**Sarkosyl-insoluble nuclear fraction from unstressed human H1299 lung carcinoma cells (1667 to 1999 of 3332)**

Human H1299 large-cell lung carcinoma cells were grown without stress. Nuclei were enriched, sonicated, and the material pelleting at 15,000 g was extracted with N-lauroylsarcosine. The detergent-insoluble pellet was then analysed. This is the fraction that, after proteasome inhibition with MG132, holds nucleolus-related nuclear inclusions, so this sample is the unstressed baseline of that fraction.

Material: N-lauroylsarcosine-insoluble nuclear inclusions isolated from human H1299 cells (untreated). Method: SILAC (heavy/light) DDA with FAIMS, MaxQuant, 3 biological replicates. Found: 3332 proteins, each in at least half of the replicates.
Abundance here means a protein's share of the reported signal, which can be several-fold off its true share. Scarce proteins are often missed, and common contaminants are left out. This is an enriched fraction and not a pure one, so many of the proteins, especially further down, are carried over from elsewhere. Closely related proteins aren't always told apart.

Gene	Name	Share (ppm)	Annotated in
SSX2IP	Afadin- and alpha-actinin-binding protein	20	cell junction and adherens junction
GNAI3	Guanine nucleotide-binding protein G(i) subunit alpha-3	20	cytoplasm and cell membrane
AP2B1	AP-2 complex subunit beta	20	cell membrane and membrane
HSPA4L	Heat shock 70 kDa protein 4L	20	cytoplasm and nucleus
DDX41	Probable ATP-dependent RNA helicase DDX41	20	nucleus and cytoplasm
MAP2K2	Dual specificity mitogen-activated protein kinase kinase 2	20	cytoplasm and membrane
RNF216	E3 ubiquitin-protein ligase RNF216	20	cytoplasm and cytoplasmic vesicle
GTPBP2	GTP-binding protein 2	20	
PIK3R4	Phosphoinositide 3-kinase regulatory subunit 4	20	late endosome and cytoplasmic vesicle
ILK	Scaffold protein ILK	20	cell junction and focal adhesion
NUDT21	Cleavage and polyadenylation specificity factor subunit 5	20	nucleus and cytoplasm
KLHL25	Kelch-like protein 25	20	
SLC30A6	Zinc transporter 6	20	Golgi
PRDM15	PR domain zinc finger protein 15	20	nucleus
AP2S1	AP-2 complex subunit sigma	20	cell membrane and membrane
HPRT1	Hypoxanthine-guanine phosphoribosyltransferase	20	cytoplasm
TRMT1	tRNA (guanine(26)-N(2))-dimethyltransferase	20	mitochondrion and nucleus
NR0B1	Nuclear receptor subfamily 0 group B member 1	20	nucleus and cytoplasm
DDX28	Probable ATP-dependent RNA helicase DDX28	20	nucleus and mitochondrion
CDCA4	Cell division cycle-associated protein 4	20	nucleus
TNKS1BP1	182 kDa tankyrase-1-binding protein	20	nucleus and cytoplasm
ANKHD1	Ankyrin repeat and KH domain-containing protein 1	20	cytoplasm
UBA6	Ubiquitin-like modifier-activating enzyme 6	20	
PPP2R5D	Serine/threonine-protein phosphatase 2A 56 kDa regulatory subunit delta isoform	20	cytoplasm and nucleus
AJUBA	LIM domain-containing protein ajuba	20	cytoplasm and cytoskeleton
LPIN1	Phosphatidate phosphatase LPIN1	20	cytoplasm and cytosol
GNA13	Guanine nucleotide-binding protein subunit alpha-13	20	cell membrane and melanosome
F8A1	40-kDa huntingtin-associated protein	20	cytoplasm and nucleus
TUT7	Terminal uridylyltransferase 7	20	cytoplasm
ERGIC2	Endoplasmic reticulum-Golgi intermediate compartment protein 2	20	endoplasmic reticulum and Golgi
MPDZ	Multiple PDZ domain protein	20	cell membrane and apical cell membrane
TCOF1	Treacle protein	19	nucleus and nucleolus
MRPL3	Large ribosomal subunit protein uL3m	19	mitochondrion
GPATCH1	G patch domain-containing protein 1	19	
PUS1	Pseudouridylate synthase 1 homolog	19	mitochondrion and nucleus
HCFC1	Host cell factor 1	19	cytoplasm and nucleus
ATP6V1E1	V-type proton ATPase subunit E 1	19	apical cell membrane and cytoplasmic vesicle
AFDN	Afadin	19	cell junction and adherens junction
TRIM38	E3 ubiquitin-protein ligase TRIM38	19	cytoplasm
PPP6R3	Serine/threonine-protein phosphatase 6 regulatory subunit 3	19	cytoplasm and nucleus
SFXN3	Sideroflexin-3	19	mitochondrion
ARFGAP1	ADP-ribosylation factor GTPase-activating protein 1	19	cytoplasm and Golgi
BRPF1	Peregrin	19	nucleus and chromosome
B2M	Beta-2-microglobulin	19	secreted and cell surface
ERCC3	General transcription and DNA repair factor IIH helicase/translocase subunit XPB	19	nucleus
CCDC22	Coiled-coil domain-containing protein 22	19	endosome and cytoplasm
SRPRA	Signal recognition particle receptor subunit alpha	19	endoplasmic reticulum
CDCA7L	Cell division cycle-associated 7-like protein	19	cytoplasm and nucleus
TMX3	Protein disulfide-isomerase TMX3	19	endoplasmic reticulum
RNF31	E3 ubiquitin-protein ligase RNF31	19	cytoplasm
MXD1	Max dimerization protein 1	19	nucleus
SMS	Spermine synthase	19	
VPS51	Vacuolar protein sorting-associated protein 51 homolog	19	Golgi and recycling endosome
AURKA	Aurora kinase A	19	cytoplasm and cytoskeleton
DHX35	Probable ATP-dependent RNA helicase DHX35	19	
LRBA	Lipopolysaccharide-responsive and beige-like anchor protein	19	cell membrane and endoplasmic reticulum
PLCD3	1-phosphatidylinositol 4,5-bisphosphate phosphodiesterase delta-3	19	membrane and cytoplasm
USP19	Ubiquitin carboxyl-terminal hydrolase 19	19	endoplasmic reticulum
VPS33A	Vacuolar protein sorting-associated protein 33A	19	cytoplasmic vesicle and late endosome membrane
SMARCAL1	SWI/SNF-related matrix-associated actin-dependent regulator of chromatin subfamily A-like protein 1	19	nucleus
MRPL37	Large ribosomal subunit protein mL37	19	mitochondrion
MRPL43	Large ribosomal subunit protein mL43	19	mitochondrion
TYK2	Non-receptor tyrosine-protein kinase TYK2	19	
DPH1	2-(3-amino-3-carboxypropyl)histidine synthase subunit 1	19	nucleus and cytoplasm
COMMD4	COMM domain-containing protein 4	19	cytoplasm and nucleus
ATP13A1	Endoplasmic reticulum transmembrane helix translocase	19	endoplasmic reticulum
RAD21	Double-strand-break repair protein rad21 homolog	19	nucleus and chromosome
NUDT5	ADP-sugar pyrophosphatase	19	nucleus
DCAF4	DDB1- and CUL4-associated factor 4	19	
UBE4B	Ubiquitin conjugation factor E4 B	19	cytoplasm and nucleus
ST13/ST13P4/ST13P5	Hsc70-interacting protein	19	cytoplasm
SEC24C	Protein transport protein Sec24C	19	cytoplasmic vesicle and copii-coated vesicle membrane
HELZ	Probable helicase with zinc finger domain	19	nucleus
AKAP9	A-kinase anchor protein 9	19	Golgi and cytoplasm
DNAJC16	DnaJ homolog subfamily C member 16	19	endoplasmic reticulum
HOXB7	Homeobox protein Hox-B7	19	nucleus
UNC45A	Protein unc-45 homolog A	19	cytoplasm and perinuclear region
GLG1	Golgi apparatus protein 1	19	Golgi and cytoplasm
ECD	Protein ecdysoneless homolog	19	cytoplasm and nucleus
DAPK3	Death-associated protein kinase 3	18	nucleus and pml body
GRIPAP1	GRIP1-associated protein 1	18	early endosome membrane and recycling endosome membrane
TRIP13	Pachytene checkpoint protein 2 homolog	18	
SAMM50	Sorting and assembly machinery component 50 homolog	18	mitochondrion and cytoplasm
MKRN2	E3 ubiquitin-protein ligase makorin-2	18	cytoplasm and nucleus
MICB	MHC class I polypeptide-related sequence B	18	cell membrane
ARFGAP2	ADP-ribosylation factor GTPase-activating protein 2	18	cytoplasm and Golgi
CIR1	Corepressor interacting with RBPJ 1	18	nucleus and cytoplasm
SNX6	Sorting nexin-6	18	early endosome and early endosome membrane
CPSF1	Cleavage and polyadenylation specificity factor subunit 1	18	nucleus and nucleoplasm
YKT6	Synaptobrevin homolog YKT6	18	cytoplasm and cytosol
DYRK1A	Dual specificity tyrosine-phosphorylation-regulated kinase 1A	18	nucleus
RBM3	RNA-binding protein 3	18	nucleus and cytoplasm
NUP43	Nucleoporin Nup43	18	chromosome and centromere
RFLNA	Refilin-A	18	cytoplasm and cytoskeleton
PDCD2L	Programmed cell death protein 2-like	18	
CDK4	Cyclin-dependent kinase 4	18	cytoplasm and nucleus
TGS1	Trimethylguanosine synthase	18	cytoplasm and nucleus
AP1B1	AP-1 complex subunit beta-1	18	Golgi and cytoplasmic vesicle
RIN1	Ras and Rab interactor 1	18	cytoplasm and membrane
NCKAP1	Nck-associated protein 1	18	cell membrane and cell projection
PHLDB3	Pleckstrin homology-like domain family B member 3	18	
MYL1/MYL3	Myosin light chain 1/3, skeletal muscle isoform	18	
SMARCD2	SWI/SNF-related matrix-associated actin-dependent regulator of chromatin subfamily D member 2	18	nucleus
CENPM	Centromere protein M	18	nucleus and cytoplasm
VRK1	Serine/threonine-protein kinase VRK1	18	nucleus and cytoplasm
NLN	Neurolysin, mitochondrial	18	mitochondrion and cytoplasm
RHPN2/RHPN2P1	Rhophilin-2	18	cytoplasm and perinuclear region
NUP37	Nucleoporin Nup37	18	chromosome and centromere
PLS3	Plastin-3	18	cytoplasm
ANP32E	Acidic leucine-rich nuclear phosphoprotein 32 family member E	18	cytoplasm and nucleus
NVL	Nuclear valosin-containing protein-like	18	nucleus and nucleoplasm
POF1B	Protein POF1B	18	cell junction and tight junction
RRP36	Ribosomal RNA processing protein 36 homolog	18	nucleus and nucleolus
SUGT1	Protein SGT1 homolog	18	cytoplasm and nucleus
ZNF598	E3 ubiquitin-protein ligase ZNF598	18	cytoplasm and cytosol
LMO7	LIM domain only protein 7	18	
RAB23	Ras-related protein Rab-23	18	cell membrane and cytoplasm
OSGIN1	Oxidative stress-induced growth inhibitor 1	18	midbody
PKMYT1	Membrane-associated tyrosine- and threonine-specific cdc2-inhibitory kinase	18	endoplasmic reticulum and Golgi
SKIC3	Superkiller complex protein 3	18	cytoplasm and nucleus
DTL	Denticleless protein homolog	18	nucleus and cytoplasm
MRPS6	Small ribosomal subunit protein bS6m	18	mitochondrion
RIPOR1	Rho family-interacting cell polarization regulator 1	18	cytoplasm and Golgi
FAM98C	Protein FAM98C	18	
MAGED4	Melanoma-associated antigen D4	18	
AKAP17A	A-kinase anchor protein 17A	18	nucleus
HAUS5	HAUS augmin-like complex subunit 5	17	cytoplasm and cytoskeleton
POLR1B	DNA-directed RNA polymerase I subunit RPA2	17	nucleus and nucleolus
NCBP1	Nuclear cap-binding protein subunit 1	17	nucleus and cytoplasm
PCDHGA3	Protocadherin gamma-A3	17	cell membrane
MAGT1	Dolichyl-diphosphooligosaccharide--protein glycosyltransferase subunit MAGT1	17	cell membrane and endoplasmic reticulum
ABCD3	ATP-binding cassette sub-family D member 3	17	peroxisome
INTS8	Integrator complex subunit 8	17	nucleus and chromosome
WARS1	Tryptophan--tRNA ligase, cytoplasmic	17	cytoplasm
CENPN	Centromere protein N	17	nucleus and chromosome
AP3S2	AP-3 complex subunit sigma-2	17	Golgi and cytoplasmic vesicle membrane
EXOC7	Exocyst complex component 7	17	cytoplasm and cytosol
RPAP1	RNA polymerase II-associated protein 1	17	nucleus
INO80B	INO80 complex subunit B	17	nucleus and nucleolus
TUBG1/TUBG2	Tubulin gamma-1 chain	17	cytoplasm and cytoskeleton
EIF2B5	Translation initiation factor eIF2B subunit epsilon	17	cytoplasm and cytosol
SNX27	Sorting nexin-27	17	early endosome membrane and cytoplasm
GTF2A2	Transcription initiation factor IIA subunit 2	17	nucleus
USP10	Ubiquitin carboxyl-terminal hydrolase 10	17	cytoplasm and nucleus
CUL4B	Cullin-4B	17	cytoplasm and nucleus
PHF14	PHD finger protein 14	17	nucleus and chromosome
NT5C2	Cytosolic purine 5'-nucleotidase	17	cytoplasm and cytosol
SHC1	SHC-transforming protein 1	17	cytoplasm and cell junction
TASOR	Protein TASOR	17	nucleus and chromosome
LIG3	DNA ligase 3	17	mitochondrion and nucleus
MRPL23	Large ribosomal subunit protein uL23m	17	mitochondrion
EWSR1	RNA-binding protein EWS	17	nucleus and cytoplasm
PGD	6-phosphogluconate dehydrogenase, decarboxylating	17	cytoplasm
ACSF3	Malonate--CoA ligase ACSF3, mitochondrial	17	mitochondrion
XPO5	Exportin-5	17	nucleus and cytoplasm
SRC	Proto-oncogene tyrosine-protein kinase Src	17	cell membrane and mitochondrion
DNAJA3	DnaJ homolog subfamily A member 3, mitochondrial	17	mitochondrion and cytoplasm
HMCES	Abasic site processing protein HMCES	17	chromosome
SLC25A10	Solute carrier family 25 member 10	17	
PAFAH1B3	Platelet-activating factor acetylhydrolase IB subunit alpha1	17	cytoplasm
RHOG	Rho-related GTP-binding protein RhoG	17	cell membrane
ZNF207	BUB3-interacting and GLEBS motif-containing protein ZNF207	17	nucleus and chromosome
NAA25	N-alpha-acetyltransferase 25, NatB auxiliary subunit	17	cytoplasm
EIF2B2	Translation initiation factor eIF2B subunit beta	17	cytoplasm and cytosol
GSTP1	Glutathione S-transferase P	17	cytoplasm and mitochondrion
GSK3A	Glycogen synthase kinase-3 alpha	17	
FOXRED1	FAD-dependent oxidoreductase domain-containing protein 1	17	mitochondrion
NECAP2	Adaptin ear-binding coat-associated protein 2	17	cytoplasmic vesicle and clathrin-coated vesicle membrane
GLS	Glutaminase kidney isoform, mitochondrial	17	mitochondrion and cytoplasm
GGCT	Gamma-glutamylcyclotransferase	17	
MAT2B	Methionine adenosyltransferase 2 subunit beta	17	
MRE11	Double-strand break repair protein MRE11	17	nucleus and chromosome
BLMH	Bleomycin hydrolase	17	cytoplasm and cytoplasmic granule
NDUFS8	NADH dehydrogenase [ubiquinone] iron-sulfur protein 8, mitochondrial	17	mitochondrion
PICK1	PRKCA-binding protein	16	cytoplasm and perinuclear region
POLD1	DNA polymerase delta catalytic subunit	16	nucleus
CIAO2B	Cytosolic iron-sulfur assembly component 2B	16	nucleus and cytoplasm
ACY1	Aminoacylase-1	16	cytoplasm
GTF3C4	General transcription factor 3C polypeptide 4	16	nucleus
PRPS1/PRPS1L1	Ribose-phosphate pyrophosphokinase 1	16	
ANKFY1	Rabankyrin-5	16	cytoplasm and endosome membrane
WDR37	WD repeat-containing protein 37	16	cytoplasm and nucleus
PYGB	Glycogen phosphorylase, brain form	16	
DCAF16	DDB1- and CUL4-associated factor 16	16	nucleus
PTRH2	Peptidyl-tRNA hydrolase 2, mitochondrial	16	mitochondrion
LMAN1	Protein ERGIC-53	16	endoplasmic reticulum and Golgi
XPC	DNA repair protein complementing XP-C cells	16	nucleus and chromosome
H2AB2/H2AB1	Histone H2A-Bbd type 2/3	16	nucleus and chromosome
NOMO3/NOMO2	BOS complex subunit NOMO3	16	endoplasmic reticulum
NBAS	NBAS subunit of NRZ tethering complex	16	cytoplasm and endoplasmic reticulum
LTV1	Protein LTV1 homolog	16	cytoplasm
FRMD6	FERM domain-containing protein 6	16	cytoplasm and cell membrane
TTN	Titin	16	cytoplasm and nucleus
EFR3A	Protein EFR3 homolog A	16	cell membrane and cytoplasm
DNM1L	Dynamin-1-like protein	16	cytoplasm and cytosol
KLHL21	Kelch-like protein 21	16	cytoplasm and cytoskeleton
ZNF7	Zinc finger protein 7	16	nucleus
ELAC2	Zinc phosphodiesterase ELAC protein 2	16	mitochondrion and nucleus
FAR1	Fatty acyl-CoA reductase 1	16	peroxisome
EIF3H	Eukaryotic translation initiation factor 3 subunit H	16	cytoplasm
DERA	Deoxyribose-phosphate aldolase	16	cytoplasm and cytoplasmic granule
NUP214	Nuclear pore complex protein Nup214	16	nucleus and nuclear pore complex
NGLY1	Peptide-N(4)-(N-acetyl-beta-glucosaminyl)asparagine amidase	16	cytoplasm
ACTL6A	Actin-like protein 6A	16	nucleus
SKIC2	Superkiller complex protein 2	16	nucleus and cytoplasm
SLC25A12	Electrogenic aspartate/glutamate antiporter SLC25A12, mitochondrial	16	mitochondrion
VPS52	Vacuolar protein sorting-associated protein 52 homolog	16	Golgi and endosome membrane
RALA	Ras-related protein Ral-A	16	cell membrane and cleavage furrow
CLTA	Clathrin light chain A	16	cytoplasmic vesicle membrane and membrane
MAIP1	m-AAA protease-interacting protein 1, mitochondrial	16	mitochondrion
LRWD1	Leucine-rich repeat and WD repeat-containing protein 1	16	nucleus and chromosome
GSPT1	Eukaryotic peptide chain release factor GTP-binding subunit ERF3A	16	
TM9SF3	Transmembrane 9 superfamily member 3	16	membrane
RMDN1	Regulator of microtubule dynamics protein 1	16	cytoplasm and cytoskeleton
TRIP10	Cdc42-interacting protein 4	16	cytoplasm and cytoskeleton
CRK	Adapter molecule crk	16	cytoplasm and cell membrane
ZNF845	Zinc finger protein 845	16	nucleus
MRPL18	Large ribosomal subunit protein uL18m	16	mitochondrion
RBM15B	Putative RNA-binding protein 15B	16	nucleus and nucleoplasm
RPP30	Ribonuclease P protein subunit p30	16	nucleus and nucleolus
LRRC42	Leucine-rich repeat-containing protein 42	15	
POLR1A	DNA-directed RNA polymerase I subunit RPA1	15	nucleus and nucleolus
PPP2R2A	Serine/threonine-protein phosphatase 2A 55 kDa regulatory subunit B alpha isoform	15	
DIP2A	Disco-interacting protein 2 homolog A	15	cell membrane and mitochondrion
PLOD3	Multifunctional procollagen lysine hydroxylase and glycosyltransferase LH3	15	rough endoplasmic reticulum and endoplasmic reticulum
HAUS1	HAUS augmin-like complex subunit 1	15	cytoplasm and cytoskeleton
C18orf21	UPF0711 protein C18orf21	15	
OCIAD1	OCIA domain-containing protein 1	15	endosome
P3H1	Prolyl 3-hydroxylase 1	15	endoplasmic reticulum and secreted
DERL1	Derlin-1	15	endoplasmic reticulum
PRKAR2A	cAMP-dependent protein kinase type II-alpha regulatory subunit	15	cytoplasm and cell membrane
SEPTIN10	Septin-10	15	cytoplasm and cytoskeleton
UGDH	UDP-glucose 6-dehydrogenase	15	
HELZ2	3'-5' exoribonuclease HELZ2	15	cytoplasm
TIMM21	Mitochondrial import inner membrane translocase subunit Tim21	15	mitochondrion
MFAP1	Microfibrillar-associated protein 1	15	nucleus
CEP128	Centrosomal protein of 128 kDa	15	cytoplasm and cytoskeleton
RARS2	Probable arginine--tRNA ligase, mitochondrial	15	mitochondrion
XRCC1	DNA repair protein XRCC1	15	nucleus and chromosome
ANPEP	Aminopeptidase N	15	cell membrane
CNOT8	CCR4-NOT transcription complex subunit 8	15	cytoplasm and nucleus
LARP7	La-related protein 7	15	nucleus and nucleoplasm
RBMX2	RNA-binding motif protein, X-linked 2	15	nucleus
GSTM3	Glutathione S-transferase Mu 3	15	cytoplasm
ACSS2	Acetyl-coenzyme A synthetase, cytoplasmic	15	cytoplasm and cytosol
KPNA3	Importin subunit alpha-4	15	cytoplasm and nucleus
PALS2	Protein PALS2	15	membrane
MCM10	Protein MCM10 homolog	15	nucleus
ZNF529	Zinc finger protein 529	15	nucleus
LEMD3	Inner nuclear membrane protein Man1	15	nucleus
ALDH9A1	4-trimethylaminobutyraldehyde dehydrogenase	15	cytoplasm and cytosol
ACOX3	Peroxisomal acyl-coenzyme A oxidase 3	15	peroxisome
SHKBP1	SH3KBP1-binding protein 1	15	lysosome
PWP1	Periodic tryptophan protein 1 homolog	15	nucleus and nucleolus
PTPRF	Receptor-type tyrosine-protein phosphatase F	15	membrane
MTMR2	Phosphatidylinositol-3,5-bisphosphate 3-phosphatase MTMR2	15	cytoplasm and early endosome membrane
MIB1	E3 ubiquitin-protein ligase MIB1	15	cytoplasm and cytoskeleton
SNX8	Sorting nexin-8	15	early endosome membrane
PPP1CC	Serine/threonine-protein phosphatase PP1-gamma catalytic subunit	15	cytoplasm and nucleus
IPO11	Importin-11	15	cytoplasm and nucleus
APPL2	DCC-interacting protein 13-beta	15	early endosome membrane and nucleus
DCTN6	Dynactin subunit 6	15	cytoplasm and cytoskeleton
EIF4A2	Eukaryotic initiation factor 4A-II	15	
TMEM209	Transmembrane protein 209	14	membrane and nucleus
LATS1	Serine/threonine-protein kinase LATS1	14	cytoplasm and cytoskeleton
BIRC6	Dual E2 ubiquitin-conjugating enzyme/E3 ubiquitin-protein ligase BIRC6	14	Golgi and endosome
FLYWCH1	FLYWCH-type zinc finger-containing protein 1	14	nucleus and chromosome
NCSTN	Nicastrin	14	membrane and cytoplasmic vesicle membrane
SLAIN1	SLAIN motif-containing protein 1	14	
ECI2	Enoyl-CoA delta isomerase 2	14	mitochondrion and peroxisome
COMT	Catechol O-methyltransferase	14	cytoplasm and cell membrane
CBS	Cystathionine beta-synthase	14	cytoplasm and nucleus
METAP2	Methionine aminopeptidase 2	14	cytoplasm
COL6A2	Collagen alpha-2(VI) chain	14	secreted and extracellular space
ARG1	Arginase-1	14	cytoplasm and cytoplasmic granule
PANK4	4'-phosphopantetheine phosphatase	14	cytoplasm
SEH1L	Nucleoporin SEH1	14	chromosome and centromere
MAPK1	Mitogen-activated protein kinase 1	14	cytoplasm and cytoskeleton
NCOR1	Nuclear receptor corepressor 1	14	nucleus
KPNA6	Importin subunit alpha-7	14	
ZFAND2A	AN1-type zinc finger protein 2A	14	cytoplasm and nucleus
USP40	Ubiquitin carboxyl-terminal hydrolase 40	14	
OCRL	Inositol polyphosphate 5-phosphatase OCRL	14	cytoplasmic vesicle and phagosome membrane
IRAK1	Interleukin-1 receptor-associated kinase 1	14	cytoplasm and nucleus
DUSP11	RNA/RNP complex-1-interacting phosphatase	14	nucleus
CNOT1	CCR4-NOT transcription complex subunit 1	14	cytoplasm and p-body
CLK1	Dual specificity protein kinase CLK1	14	nucleus
HSD17B12	Very-long-chain 3-oxoacyl-CoA reductase	14	endoplasmic reticulum
VPS29	Vacuolar protein sorting-associated protein 29	14	cytoplasm and membrane
PDXK	Pyridoxal kinase	14	cytoplasm and cytosol
TRAF2	TNF receptor-associated factor 2	14	cytoplasm
NRIP1	Nuclear receptor-interacting protein 1	14	nucleus
NSMCE3	Non-structural maintenance of chromosomes element 3 homolog	14	cytoplasm and nucleus
STXBP1	Syntaxin-binding protein 1	14	cytoplasm and cytosol
DDX55	ATP-dependent RNA helicase DDX55	14	nucleus and nucleoplasm
HDHD5	Haloacid dehalogenase-like hydrolase domain-containing 5	14	
CASKIN2	Caskin-2	14	cytoplasm
PPIP5K2	Inositol hexakisphosphate and diphosphoinositol-pentakisphosphate kinase 2	14	cytoplasm and cytosol
GPN1	GPN-loop GTPase 1	14	cytoplasm and nucleus
PAK4	Serine/threonine-protein kinase PAK 4	14	cytoplasm
MUS81	Structure-specific endonuclease subunit MUS81	14	nucleus and nucleolus
CPSF2	Cleavage and polyadenylation specificity factor subunit 2	14	nucleus
PURA	Transcriptional activator protein Pur-alpha	14	nucleus
ARFGEF1	Brefeldin A-inhibited guanine nucleotide-exchange protein 1	14	cytoplasm and perinuclear region
SPRYD4	SPRY domain-containing protein 4	14	
ZFYVE26	Zinc finger FYVE domain-containing protein 26	14	cytoplasm and cytoskeleton
FANCG	Fanconi anemia group G protein	14	nucleus and cytoplasm
TIPRL	TIP41-like protein	14	cytoplasm
PI4KA	Phosphatidylinositol 4-kinase alpha	14	cytoplasm and cell membrane
DNTTIP1	Deoxynucleotidyltransferase terminal-interacting protein 1	14	nucleus
MRPL19	Large ribosomal subunit protein bL19m	14	mitochondrion
PRKAR1A	cAMP-dependent protein kinase type I-alpha regulatory subunit	14	cell membrane
ARMT1	Damage-control phosphatase ARMT1	14	
LEMD2	LEM domain-containing protein 2	14	nucleus and cytoplasm
RAB9A	Ras-related protein Rab-9A	14	cell membrane and endoplasmic reticulum
GTPBP1	GTP-binding protein 1	14	cytoplasm
SAE1	SUMO-activating enzyme subunit 1	14	nucleus
ADK	Adenosine kinase	14	nucleus and cytoplasm
GET4	Golgi to ER traffic protein 4 homolog	14	cytoplasm and cytosol
SPAG1	Sperm-associated antigen 1	14	cytoplasm and dynein axonemal particle
NDUFB11	NADH dehydrogenase [ubiquinone] 1 beta subcomplex subunit 11, mitochondrial	14	mitochondrion
ZDHHC5	Palmitoyltransferase ZDHHC5	14	cell membrane and synapse
ZNF44	Zinc finger protein 44	14	nucleus
PDLIM5	PDZ and LIM domain protein 5	14	postsynaptic density and presynapse
GLIPR2	Golgi-associated plant pathogenesis-related protein 1	13	Golgi
CDCA8	Borealin	13	nucleus and nucleolus
ADI1	Acireductone dioxygenase	13	cytoplasm and nucleus
VWA8	von Willebrand factor A domain-containing protein 8	13	mitochondrion and peroxisome
MRPS31	Small ribosomal subunit protein mS31	13	mitochondrion
RTCB	RNA-splicing ligase RtcB homolog	13	nucleus and cytoplasm
GLRX5	Glutaredoxin-related protein 5, mitochondrial	13	mitochondrion
ZNF655	Zinc finger protein 655	13	nucleus
TAF2	Transcription initiation factor TFIID subunit 2	13	nucleus